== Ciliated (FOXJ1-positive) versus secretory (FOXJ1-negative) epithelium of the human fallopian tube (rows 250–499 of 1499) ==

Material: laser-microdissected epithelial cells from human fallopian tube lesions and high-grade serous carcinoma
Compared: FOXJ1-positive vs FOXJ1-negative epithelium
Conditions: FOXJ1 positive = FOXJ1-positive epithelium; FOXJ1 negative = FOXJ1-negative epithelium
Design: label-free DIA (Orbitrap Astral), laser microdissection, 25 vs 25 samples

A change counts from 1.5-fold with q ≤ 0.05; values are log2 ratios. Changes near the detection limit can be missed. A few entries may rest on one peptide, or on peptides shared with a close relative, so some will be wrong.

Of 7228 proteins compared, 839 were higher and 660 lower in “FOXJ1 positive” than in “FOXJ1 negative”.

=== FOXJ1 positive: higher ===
SNTN	+1.5, q=4e-11
TCTN2	+1.5, q=6e-17
TMEM67	+1.5, q=3e-12
C7orf57	+1.5, q=2e-10
KNDC1	+1.5, q=3e-12
LRRC23	+1.5, q=1e-10
DPCD	+1.5, q=2e-14
DNAJB6	+1.5, q=9e-08
IFT56	+1.5, q=5e-14
AMPD3	+1.5, q=4e-11
MRNIP	+1.5, q=6e-17
HSBP1	+1.5, q=2e-10
RSPH3	+1.5, q=2e-08
MAP7D2	+1.5, q=5e-06
CEP128	+1.5, q=9e-10
TTC12	+1.5, q=1e-09
ALOX15	+1.5, q=0.002
CSRP2	+1.5, q=2e-06
OSCP1	+1.5, q=2e-13
IFT46	+1.5, q=5e-14
DRC1	+1.5, q=2e-11
EPB41L3	+1.5, q=2e-08
DNAH11	+1.5, q=3e-12
EFHC2	+1.5, q=2e-07
CYB5R1	+1.5, q=4e-13
BBOX1	+1.5, q=1e-09
BBS4	+1.5, q=1e-16
TRMT1L	+1.5, q=1e-20
CFAP70	+1.5, q=4e-09
ARSA	+1.5, q=2e-05
CFAP77	+1.5, q=8e-06
ODAD1	+1.5, q=3e-09
ARL6	+1.5, q=6e-11
FOXJ1	+1.4, q=5e-09
DNAAF1	+1.4, q=6e-13
LRRC71	+1.4, q=1e-10
DNAH9	+1.4, q=5e-11
RBKS	+1.4, q=2e-12
DNAAF9	+1.4, q=2e-09
SAXO2	+1.4, q=4e-07
SMPD2	+1.4, q=7e-10
IFT74	+1.4, q=1e-12
CCDC57	+1.4, q=7e-09
CFAP298	+1.4, q=7e-14
RTN1	+1.4, q=2e-06
GSTA3	+1.4, q=1e-06
C1orf87	+1.4, q=2e-09
TPGS1	+1.4, q=2e-11
ECT2L	+1.4, q=1e-08
ERICH3	+1.4, q=5e-07
C2orf81	+1.4, q=4e-11
IFT70A	+1.4, q=2e-13
ANXA8L1	+1.4, q=1e-05
DRC7	+1.4, q=2e-07
NT5C3A	+1.4, q=5e-15
DYNC2LI1	+1.4, q=2e-10
GSTA1	+1.4, q=5e-07
WDR19	+1.4, q=2e-15
BCO2	+1.4, q=4e-08
ZBBX	+1.4, q=1e-08
DZIP1L	+1.4, q=7e-08
WDR35	+1.4, q=4e-14
HMGA2	+1.4, q=2e-05
BBS5	+1.4, q=6e-12
PDLIM3	+1.4, q=1e-07
UCHL1	+1.4, q=0.005
SLC44A4	+1.4, q=3e-06
CFAP410	+1.3, q=4e-12
PCM1	+1.3, q=3e-15
PITPNM1	+1.3, q=3e-12
HMGN5	+1.3, q=1e-14
BBS2	+1.3, q=2e-13
PPM1E	+1.3, q=4e-07
ZDHHC1	+1.3, q=0.004
VRK3	+1.3, q=3e-14
ANXA13	+1.3, q=2e-06
IQCA1	+1.3, q=5e-07
AGR3	+1.3, q=1e-09
IFT122	+1.3, q=6e-14
PIBF1	+1.3, q=7e-12
PGM2L1	+1.3, q=1e-10
KATNIP	+1.3, q=6e-11
HSPH1	+1.3, q=1e-12
CLIC6	+1.3, q=3e-06
HSPA2	+1.3, q=9e-11
CYP27A1	+1.3, q=5e-10
RSPH14	+1.3, q=8e-09
DYNC2H1	+1.3, q=2e-12
CEP97	+1.3, q=3e-11
XPNPEP3	+1.3, q=2e-10
FAM81B	+1.3, q=2e-09
STX2	+1.3, q=1e-06
SLC35A2	+1.3, q=3e-12
ODAD2	+1.3, q=2e-11
RPGRIP1L	+1.3, q=8e-09
CIMIP5	+1.3, q=2e-07
CEP41	+1.3, q=1e-09
CNTRL	+1.3, q=3e-11
TXN	+1.3, q=3e-12
CTSD	+1.3, q=1e-10
PFKFB3	+1.3, q=1e-10
CEP164	+1.3, q=2e-08
C5orf22	+1.3, q=5e-12
NPHP1	+1.3, q=2e-09
DYNC2I2	+1.3, q=3e-11
ARMC3	+1.3, q=4e-10
KANK3	+1.3, q=5e-07
KIF19	+1.3, q=4e-07
CFAP44	+1.3, q=8e-07
CORO7	+1.2, q=9e-12
BBS1	+1.2, q=9e-15
CCDC88C	+1.2, q=4e-11
AGR2	+1.2, q=5e-07
MAP1LC3A	+1.2, q=2e-05
AGPAT4	+1.2, q=3e-06
CC2D2A	+1.2, q=4e-09
IFT70B	+1.2, q=3e-10
CCDC33	+1.2, q=3e-08
PASK	+1.2, q=5e-10
MAGI3	+1.2, q=4e-10
TEKT3	+1.2, q=0.0001
SPAG8	+1.2, q=6e-07
SFXN3	+1.2, q=2e-13
DLEC1	+1.2, q=2e-06
HSDL1	+1.2, q=9e-12

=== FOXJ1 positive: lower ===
MAGT1	-1.1, q=5e-12
ITPRIP	-1.1, q=9e-08
VCL	-1.1, q=2e-12
GAR1	-1.1, q=2e-12
BCAM	-1.1, q=0.003
HSPG2	-1.1, q=3e-06
FHL1	-1.1, q=0.0003
GNL3	-1.1, q=4e-15
RRN3	-1.1, q=0.002
TMEM205	-1.1, q=1e-08
EFNB1	-1.1, q=7e-05
HLA-DRB1	-1.1, q=0.02
WIPF1	-1.1, q=1e-05
ARPC5	-1.1, q=1e-13
CYBB	-1.1, q=0.0005
SNU13	-1.0, q=2e-10
APBB1IP	-1.0, q=0.001
POFUT1	-1.0, q=2e-10
IMP4	-1.0, q=8e-09
TLN1	-1.0, q=2e-18
DCTPP1	-1.0, q=3e-07
RDH11	-1.0, q=1e-12
ESR1	-1.0, q=1e-07
BIN1	-1.0, q=3e-09
FABP3	-1.0, q=0.0009
PDCD11	-1.0, q=4e-12
TPM2	-1.0, q=8e-06
MOB3B	-1.0, q=0.0002
NLN	-1.0, q=5e-06
GUCY1A2	-1.0, q=0.001
TP53I3	-1.0, q=5e-06
TNFAIP2	-1.0, q=4e-06
COL3A1	-1.0, q=0.008
RAB32	-1.0, q=3e-11
PALM	-1.0, q=0.0006
RUSF1	-1.0, q=1e-11
DDX27	-1.0, q=4e-14
NAT10	-1.0, q=2e-13
COL4A1	-1.0, q=0.0001
TNKS1BP1	-1.0, q=1e-12
LTA4H	-1.0, q=1e-10
ALDH2	-1.0, q=2e-06
CHD3	-1.0, q=3e-14
CKAP4	-1.0, q=4e-12
CSK	-1.0, q=1e-19
TMEM201	-1.0, q=4e-05
ITIH5	-1.0, q=0.0007
HOXB4	-1.0, q=2e-07
NHP2	-1.0, q=2e-10
CENPV	-1.0, q=0.02
MYH9	-1.0, q=1e-17
RPL36A	-1.0, q=9e-07
SH3PXD2B	-1.0, q=1e-06
SLC8A1	-1.0, q=0.005
OVCA2	-1.0, q=0.0002
NOLC1	-1.0, q=8e-11
RASAL1	-1.0, q=4e-05
IMP3	-1.0, q=1e-11
ALOX5	-1.0, q=0.007
CRB2	-1.0, q=0.05
WDR3	-1.0, q=5e-12
SURF6	-1.0, q=6e-12
MOV10	-1.0, q=3e-11
BOP1	-1.0, q=2e-10
HMGB3	-1.0, q=1e-09
RNASET2	-1.0, q=7e-06
NFKB2	-1.0, q=5e-08
PPA1	-1.0, q=2e-12
PWP2	-1.0, q=1e-12
IDH1	-1.0, q=3e-08
PTPRG	-1.0, q=9e-06
RTKN	-1.0, q=7e-06
CALB2	-1.0, q=0.05
MTAP	-1.0, q=3e-12
AR	-1.0, q=2e-05
FBRSL1	-1.0, q=0.0004
LMNB1	-0.9, q=8e-08
COL4A5	-0.9, q=0.001
POGLUT1	-0.9, q=1e-10
WT1	-0.9, q=3e-06
RRP15	-0.9, q=5e-09
ZNF185	-0.9, q=3e-11
RRP1B	-0.9, q=1e-12
ATP1B3	-0.9, q=2e-05
NDRG1	-0.9, q=2e-06
ADPRS	-0.9, q=8e-10
RCC2	-0.9, q=2e-09
PAX2	-0.9, q=0.001
PCYOX1	-0.9, q=3e-10
NOC2L	-0.9, q=8e-11
DDX54	-0.9, q=3e-10
PMVK	-0.9, q=7e-09
WDR89	-0.9, q=0.001
FBLN1	-0.9, q=0.003
WDR43	-0.9, q=3e-12
APPL1	-0.9, q=4e-11
WDR36	-0.9, q=2e-12
METTL1	-0.9, q=0.0002
ARHGDIB	-0.9, q=3e-07
ARPC1B	-0.9, q=1e-06
SNTB2	-0.9, q=6e-10
AGRN	-0.9, q=8e-06
EPB41L2	-0.9, q=0.007
WDR91	-0.9, q=4e-12
RPIA	-0.9, q=4e-07
MCM5	-0.9, q=7e-06
CSRP1	-0.9, q=4e-07
RBM3	-0.9, q=7e-05
CDIPT	-0.9, q=3e-09
LPAR1	-0.9, q=0.002
CD44	-0.9, q=0.0003
TLN2	-0.9, q=2e-07
BRI3BP	-0.9, q=6e-08
LSP1	-0.9, q=0.0003
TBL3	-0.9, q=1e-13
RRAS	-0.9, q=1e-06
FAM107A	-0.9, q=0.007
TGM2	-0.9, q=0.004
UTP18	-0.9, q=2e-11
COL6A1	-0.9, q=0.0004
ILK	-0.9, q=1e-13
NAB2	-0.9, q=5e-08
CLIC4	-0.9, q=0.0003
ACAT2	-0.9, q=7e-06
BRMS1L	-0.9, q=1e-05